Title: CL 18:1_16:0_16:0_18:1

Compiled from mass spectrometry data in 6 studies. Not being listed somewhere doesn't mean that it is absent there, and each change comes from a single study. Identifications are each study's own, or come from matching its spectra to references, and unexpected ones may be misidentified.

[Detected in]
liver (Mus musculus) [2 studies]
A549 cells (Homo sapiens) [1 study]
LS174T cells (Homo sapiens) [1 study]
A375 cells (Homo sapiens) [1 study]
RCC4 cells (Homo sapiens) [1 study]
kidney (Mus musculus) [1 study]
bone marrow-derived macrophages (Mus musculus) [1 study]

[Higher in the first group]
vemurafenib-resistant vs parental, in human A375 melanoma cells: 5-fold (n=4)

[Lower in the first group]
LPS plus IFNγ vs untreated, in bone marrow-derived macrophages from mice: 5.5-fold (n=4)